## THNSL1, Threonine synthase like 1, Bos taurus

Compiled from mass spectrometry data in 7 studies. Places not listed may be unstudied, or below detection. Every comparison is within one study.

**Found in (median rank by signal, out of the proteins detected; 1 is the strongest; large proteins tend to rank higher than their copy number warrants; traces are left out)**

- arcuate nucleus  #1100 of 4300 (1 study)
- sperm  #910 of 1700 (3 studies, 710 to 970)
- kidney  #2300 of 5200 (1 study)
- anterior pituitary  #2200 of 3800 (1 study)

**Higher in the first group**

- conventional differentiation medium vs undifferentiated myoblasts in myoblast medium [primary bovine myoblast lines derived from skeletal muscle and expanded in culture]: 1.6x (n=2)